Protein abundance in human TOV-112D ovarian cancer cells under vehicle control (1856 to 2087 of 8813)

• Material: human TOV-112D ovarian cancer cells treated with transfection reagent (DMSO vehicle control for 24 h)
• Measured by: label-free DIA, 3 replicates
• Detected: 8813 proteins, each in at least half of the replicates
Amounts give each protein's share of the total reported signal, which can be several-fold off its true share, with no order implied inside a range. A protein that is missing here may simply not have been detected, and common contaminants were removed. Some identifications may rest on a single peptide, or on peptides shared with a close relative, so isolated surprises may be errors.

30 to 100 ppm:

| Gene | Accession | Protein |
| --- | --- | --- |
| AATF | Q9NY61 | Protein AATF |
| ABCD3 | P28288 | ATP-binding cassette sub-family D member 3 |
| ABHD12 | Q8N2K0 | Lysophosphatidylserine lipase ABHD12 |
| ACAD9 | Q9H845 | Complex I assembly factor ACAD9, mitochondrial |
| ACOT1 | Q86TX2 | Acyl-coenzyme A thioesterase 1 |
| ACOT9 | Q9Y305 | Acyl-coenzyme A thioesterase 9, mitochondrial |
| AP1B1 | Q10567 | AP-1 complex subunit beta-1 |
| AP2A2 | O94973 | AP-2 complex subunit alpha-2 |
| AP3D1 | O14617 | AP-3 complex subunit delta-1 |
| AP3S1 | Q92572 | AP-3 complex subunit sigma-1 |
| ARMT1 | Q9H993 | Damage-control phosphatase ARMT1 |
| ATG4B | Q9Y4P1 | Cysteine protease ATG4B |
| BAZ1B | Q9UIG0 | Tyrosine-protein kinase BAZ1B |
| BCAT2 | O15382 | Branched-chain-amino-acid aminotransferase, mitochondrial |
| BCCIP | Q9P287 | BRCA2 and CDKN1A-interacting protein |
| CAPN2 | P17655 | Calpain-2 catalytic subunit |
| CARM1 | Q86X55 | Histone-arginine methyltransferase CARM1 |
| CD9 | P21926 | CD9 antigen |
| CEP170 | Q5SW79 | Centrosomal protein of 170 kDa |
| CHCHD5 | Q9BSY4 | Coiled-coil-helix-coiled-coil-helix domain-containing protein 5 |
| CHERP | Q8IWX8 | Calcium homeostasis endoplasmic reticulum protein |
| CIP2A | Q8TCG1 | Protein CIP2A |
| CLPB | Q9H078 | Mitochondrial disaggregase |
| CLPTM1 | O96005 | Putative lipid scramblase CLPTM1 |
| CNOT1 | A5YKK6 | CCR4-NOT transcription complex subunit 1 |
| COPG2 | Q9UBF2 | Coatomer subunit gamma-2 |
| COX16 | Q9P0S2 | Cytochrome c oxidase assembly protein COX16 homolog, mitochondrial |
| CPNE1 | Q99829 | Copine-1 |
| CSNK1A1 | P48729 | Casein kinase I isoform alpha |
| CTBP1 | Q13363 | C-terminal-binding protein 1 |
| CUL1 | Q13616 | Cullin-1 |
| CYCS | P99999 | Cytochrome c |
| CYP51A1 | Q16850 | Lanosterol 14-alpha demethylase |
| CZIB | Q9NWV4 | CXXC motif containing zinc binding protein |
| DCAF13 | Q9NV06 | DDB1- and CUL4-associated factor 13 |
| DCAKD | Q8WVC6 | Dephospho-CoA kinase domain-containing protein |
| DDX20 | Q9UHI6 | Probable ATP-dependent RNA helicase DDX20 |
| DDX52 | Q9Y2R4 | Probable ATP-dependent RNA helicase DDX52 |
| DHCR24 | Q15392 | Delta(24)-sterol reductase |
| DHCR7 | Q9UBM7 | 7-dehydrocholesterol reductase |
| DHX16 | O60231 | Pre-mRNA-splicing factor ATP-dependent RNA helicase DHX16 |
| DHX36 | Q9H2U1 | ATP-dependent DNA/RNA helicase DHX36 |
| DHX37 | Q8IY37 | Probable ATP-dependent RNA helicase DHX37 |
| DHX40 | Q8IX18 | Probable ATP-dependent RNA helicase DHX40 |
| DIMT1 | Q9UNQ2 | Dimethyladenosine transferase |
| DNM2 | P50570 | Dynamin-2 |
| DOCK10 | Q96BY6 | Dedicator of cytokinesis protein 10 |
| DOHH | Q9BU89 | Deoxyhypusine hydroxylase |
| DPF2 | Q92785 | Zinc finger protein ubi-d4 |
| DSN1 | Q9H410 | Kinetochore-associated protein DSN1 homolog |
| ECPAS | Q5VYK3 | Proteasome adapter and scaffold protein ECM29 |
| EEA1 | Q15075 | Early endosome antigen 1 |
| EIF2A | Q9BY44 | Eukaryotic translation initiation factor 2A |
| ENDOG | Q14249 | Endonuclease G, mitochondrial |
| ERBIN | Q96RT1 | Erbin |
| ERH | P84090 | Enhancer of rudimentary homolog |
| EXOSC6 | Q5RKV6 | Exosome complex component MTR3 |
| F11R | Q9Y624 | Junctional adhesion molecule A |
| FAH | P16930 | Fumarylacetoacetase |
| FAM120A | Q9NZB2 | Constitutive coactivator of PPAR-gamma-like protein 1 |
| FKBP8 | Q14318 | Peptidyl-prolyl cis-trans isomerase FKBP8 |
| FLII | Q13045 | Protein flightless-1 homolog |
| FLOT2 | Q14254 | Flotillin-2 |
| GAA | P10253 | Lysosomal alpha-glucosidase |
| GADD45GIP1 | Q8TAE8 | Large ribosomal subunit protein mL64 |
| GCLM | P48507 | Glutamate--cysteine ligase regulatory subunit |
| GEMIN5 | Q8TEQ6 | Gem-associated protein 5 |
| GGCT | O75223 | Gamma-glutamylcyclotransferase |
| GIGYF2 | Q6Y7W6 | GRB10-interacting GYF protein 2 |
| GIPC1 | O14908 | PDZ domain-containing protein GIPC1 |
| GLB1 | P16278 | Beta-galactosidase |
| GOPC | Q9HD26 | Golgi-associated PDZ and coiled-coil motif-containing protein |
| HCCS | P53701 | Holocytochrome c-type synthase |
| HDHD5 | Q9BXW7 | Haloacid dehalogenase-like hydrolase domain-containing 5 |
| HEATR5B | Q9P2D3 | HEAT repeat-containing protein 5B |
| HELLS | Q9NRZ9 | Lymphoid-specific helicase |
| HMOX2 | P30519 | Heme oxygenase 2 |
| HS1BP3 | Q53T59 | HCLS1-binding protein 3 |
| IDE | P14735 | Insulin-degrading enzyme |
| IDH3B | O43837 | Isocitrate dehydrogenase [NAD] subunit beta, mitochondrial |
| IFI16 | Q16666 | Gamma-interferon-inducible protein 16 |
| IGBP1 | P78318 | Immunoglobulin-binding protein 1 |
| IMP3 | Q9NV31 | U3 small nucleolar ribonucleoprotein protein IMP3 |
| ITPA | Q9BY32 | Inosine triphosphate pyrophosphatase |
| ITPR3 | Q14573 | Inositol 1,4,5-trisphosphate-gated calcium channel ITPR3 |
| IWS1 | Q96ST2 | Protein IWS1 homolog |
| KDM2B | Q8NHM5 | Lysine-specific demethylase 2B |
| KIF2A | O00139 | Kinesin-like protein KIF2A |
| KIFBP | Q96EK5 | KIF-binding protein |
| KLC4 | Q9NSK0 | Kinesin light chain 4 |
| KNTC1 | P50748 | Kinetochore-associated protein 1 |
| KRR1 | Q13601 | KRR1 small subunit processome component homolog |
| LDAH | Q9H6V9 | Lipid droplet-associated hydrolase |
| LIN7C | Q9NUP9 | Protein lin-7 homolog C |
| LPCAT1 | Q8NF37 | Lysophosphatidylcholine acyltransferase 1 |
| LRPAP1 | P30533 | Alpha-2-macroglobulin receptor-associated protein |
| LSG1 | Q9H089 | Large subunit GTPase 1 homolog |
| LSM14A | Q8ND56 | Protein LSM14 homolog A |
| MAIP1 | Q8WWC4 | m-AAA protease-interacting protein 1, mitochondrial |
| MEA1 | Q16626 | Male-enhanced antigen 1 |
| MEMO1 | Q9Y316 | Protein MEMO1 |
| MMS19 | Q96T76 | MMS19 nucleotide excision repair protein homolog |
| MMTAG2 | Q9BU76 | Multiple myeloma tumor-associated protein 2 |
| MOB4 | Q9Y3A3 | MOB-like protein phocein |
| MPZL1 | O95297 | Myelin protein zero-like protein 1 |
| MRC2 | Q9UBG0 | C-type mannose receptor 2 |
| MRM1 | Q6IN84 | rRNA methyltransferase 1, mitochondrial |
| MRPL15 | Q9P015 | Large ribosomal subunit protein uL15m |
| MRPL39 | Q9NYK5 | Large ribosomal subunit protein mL39 |
| MRPL41 | Q8IXM3 | Large ribosomal subunit protein mL41 |
| MRPL42 | Q9Y6G3 | Large ribosomal subunit protein mL42 |
| MRPL49 | Q13405 | Large ribosomal subunit protein mL49 |
| MRPS16 | Q9Y3D3 | Small ribosomal subunit protein bS16m |
| MRPS5 | P82675 | Small ribosomal subunit protein uS5m |
| MT-ND1 | P03886 | NADH-ubiquinone oxidoreductase chain 1 |
| MTPAP | Q9NVV4 | Poly(A) RNA polymerase, mitochondrial |
| MYADM | Q96S97 | Myeloid-associated differentiation marker |
| NAGK | Q9UJ70 | N-acetyl-D-glucosamine kinase |
| NCAPH | Q15003 | Condensin complex subunit 2 |
| NCBP2 | P52298 | Nuclear cap-binding protein subunit 2 |
| NDUFA10 | O95299 | NADH dehydrogenase [ubiquinone] 1 alpha subcomplex subunit 10, mitochondrial |
| NDUFA11 | Q86Y39 | NADH dehydrogenase [ubiquinone] 1 alpha subcomplex subunit 11 |
| NDUFS5 | O43920 | NADH dehydrogenase [ubiquinone] iron-sulfur protein 5 |
| NEFH | P12036 | Neurofilament heavy polypeptide |
| NEU1 | Q99519 | Sialidase-1 |
| NIF3L1 | Q9GZT8 | NIF3-like protein 1 |
| NOL10 | Q9BSC4 | Nucleolar protein 10 |
| NOL6 | Q9H6R4 | Nucleolar protein 6 |
| NPTN | Q9Y639 | Neuroplastin |
| NSA2 | O95478 | Ribosome biogenesis protein NSA2 homolog |
| NUP160 | Q12769 | Nuclear pore complex protein Nup160 |
| NUP85 | Q9BW27 | Nuclear pore complex protein Nup85 |
| OPA1 | O60313 | Dynamin-like GTPase OPA1, mitochondrial |
| OSGEP | Q9NPF4 | tRNA N6-adenosine threonylcarbamoyltransferase |
| P3H1 | Q32P28 | Prolyl 3-hydroxylase 1 |
| PALM2AKAP2 | Q9Y2D5 | PALM2-AKAP2 fusion protein |
| PAM16 | Q9Y3D7 | Mitochondrial import inner membrane translocase subunit TIM16 |
| PDIA5 | Q14554 | Protein disulfide-isomerase A5 |
| PDLIM1 | O00151 | PDZ and LIM domain protein 1 |
| PDS5A | Q29RF7 | Sister chromatid cohesion protein PDS5 homolog A |
| PFKFB2 | O60825 | 6-phosphofructo-2-kinase/fructose-2,6-bisphosphatase 2 |
| PITRM1 | Q5JRX3 | Presequence protease, mitochondrial |
| PLCB3 | Q01970 | 1-phosphatidylinositol 4,5-bisphosphate phosphodiesterase beta-3 |
| PLOD3 | O60568 | Multifunctional procollagen lysine hydroxylase and glycosyltransferase LH3 |
| PNPO | Q9NVS9 | Pyridoxine-5'-phosphate oxidase |
| POFUT1 | Q9H488 | GDP-fucose protein O-fucosyltransferase 1 |
| POGLUT3 | Q7Z4H8 | Protein O-glucosyltransferase 3 |
| POLA1 | P09884 | DNA polymerase alpha catalytic subunit |
| POLR1A | O95602 | DNA-directed RNA polymerase I subunit RPA1 |
| POLR1C | O15160 | DNA-directed RNA polymerases I and III subunit RPAC1 |
| POLR2B | P30876 | DNA-directed RNA polymerase II subunit RPB2 |
| POLR2G | P62487 | DNA-directed RNA polymerase II subunit RPB7 |
| PPIG | Q13427 | Peptidyl-prolyl cis-trans isomerase G |
| PPIL3 | Q9H2H8 | Peptidyl-prolyl cis-trans isomerase-like 3 |
| PPME1 | Q9Y570 | Protein phosphatase methylesterase 1 |
| PPP4R3B | Q5MIZ7 | Serine/threonine-protein phosphatase 4 regulatory subunit 3B |
| PPY | P01298 | Pancreatic polypeptide prohormone |
| PRKAG1 | P54619 | 5'-AMP-activated protein kinase subunit gamma-1 |
| PRMT3 | O60678 | Protein arginine N-methyltransferase 3 |
| PRP4K | Q13523 | Serine/threonine-protein kinase PRP4 homolog |
| PSPH | P78330 | Phosphoserine phosphatase |
| PTGR2 | Q8N8N7 | Prostaglandin reductase 2 |
| PTK7 | Q13308 | Inactive tyrosine-protein kinase 7 |
| PTPMT1 | Q8WUK0 | Phosphatidylglycerophosphatase and protein-tyrosine phosphatase 1 |
| PTTG1IP | P53801 | Pituitary tumor-transforming gene 1 protein-interacting protein |
| RABIF | P47224 | Guanine nucleotide exchange factor MSS4 |
| RBBP5 | Q15291 | Retinoblastoma-binding protein 5 |
| RBX1 | P62877 | E3 ubiquitin-protein ligase RBX1 |
| RCN3 | Q96D15 | Reticulocalbin-3 |
| REXO2 | Q9Y3B8 | Oligoribonuclease, mitochondrial |
| RFC3 | P40938 | Replication factor C subunit 3 |
| RFC4 | P35249 | Replication factor C subunit 4 |
| RING1 | Q06587 | E3 ubiquitin-protein ligase RING1 |
| RNF40 | O75150 | E3 ubiquitin-protein ligase BRE1B |
| RNMT | O43148 | mRNA cap guanine-N(7) methyltransferase |
| RRP15 | Q9Y3B9 | RRP15-like protein |
| SACM1L | Q9NTJ5 | Phosphatidylinositol-3-phosphatase SAC1 |
| SAR1B | Q9Y6B6 | Small COPII coat GTPase SAR1B |
| SART1 | O43290 | U4/U6.U5 tri-snRNP-associated protein 1 |
| SART3 | Q15020 | Spliceosome associated factor 3, U4/U6 recycling protein |
| SCRIB | Q14160 | Protein scribble homolog |
| SDAD1 | Q9NVU7 | Protein SDA1 homolog |
| SDC1 | P18827 | Syndecan-1 |
| SEC13 | P55735 | Protein SEC13 homolog |
| SEC24C | P53992 | Protein transport protein Sec24C |
| SEC62 | Q99442 | Translocation protein SEC62 |
| SEH1L | Q96EE3 | Nucleoporin SEH1 |
| SLC25A4 | P12235 | ADP/ATP translocase 1 |
| SMAP1 | Q8IYB5 | Stromal membrane-associated protein 1 |
| SMARCE1 | Q969G3 | SWI/SNF-related matrix-associated actin-dependent regulator of chromatin subfamily E member 1 |
| SMS | P52788 | Spermine synthase |
| SNRNP27 | Q8WVK2 | U4/U6.U5 small nuclear ribonucleoprotein 27 kDa protein |
| SNX2 | O60749 | Sorting nexin-2 |
| SNX27 | Q96L92 | Sorting nexin-27 |
| SRPRA | P08240 | Signal recognition particle receptor subunit alpha |
| SRRM1 | Q8IYB3 | Serine/arginine repetitive matrix protein 1 |
| STAM | Q92783 | Signal transducing adapter molecule 1 |
| STOM | P27105 | Stomatin |
| SUPT5H | O00267 | Transcription elongation factor SPT5 |
| SYMPK | Q92797 | Symplekin |
| SYNE2 | Q8WXH0 | Nesprin-2 |
| SYNJ2BP | P57105 | Synaptojanin-2-binding protein |
| TACO1 | Q9BSH4 | Translational activator of cytochrome c oxidase 1 |
| TCERG1 | O14776 | Transcription elongation regulator 1 |
| TFG | Q92734 | Protein TFG |
| TGFB1 | P01137 | Transforming growth factor beta-1 proprotein |
| THOC1 | Q96FV9 | THO complex subunit 1 |
| TK1 | P04183 | Thymidine kinase, cytosolic |
| TM9SF4 | Q92544 | Transmembrane 9 superfamily member 4 |
| TMEM205 | Q6UW68 | Transmembrane protein 205 |
| TMEM263 | Q8WUH6 | Transmembrane protein 263 |
| TP53RK | Q96S44 | EKC/KEOPS complex subunit TP53RK |
| TPRKB | Q9Y3C4 | EKC/KEOPS complex subunit TPRKB |
| TPX2 | Q9ULW0 | Targeting protein for Xklp2 |
| TSNAX | Q99598 | Translin-associated protein X |
| TTC1 | Q99614 | Tetratricopeptide repeat protein 1 |
| UBA3 | Q8TBC4 | NEDD8-activating enzyme E1 catalytic subunit |
| UBE2Z | Q9H832 | Ubiquitin-conjugating enzyme E2 Z |
| UFL1 | O94874 | E3 UFM1-protein ligase 1 |
| USP10 | Q14694 | Ubiquitin carboxyl-terminal hydrolase 10 |
| VTI1B | Q9UEU0 | Vesicle transport through interaction with t-SNAREs homolog 1B |
| WASHC2A | Q641Q2 | WASH complex subunit 2A |
| WBP2 | Q969T9 | WW domain-binding protein 2 |
| WDFY1 | Q8IWB7 | WD repeat and FYVE domain-containing protein 1 |
| WDR46 | O15213 | WD repeat-containing protein 46 |
| XAB2 | Q9HCS7 | Pre-mRNA-splicing factor SYF1 |
| XRCC1 | P18887 | DNA repair protein XRCC1 |
| YES1 | P07947 | Tyrosine-protein kinase Yes |
| ZNF326 | Q5BKZ1 | DBIRD complex subunit ZNF326 |
| ZNF622 | Q969S3 | Cytoplasmic 60S subunit biogenesis factor ZNF622 |
| ZNF638 | Q14966 | Zinc finger protein 638 |
| ZPR1 | O75312 | Zinc finger protein ZPR1 |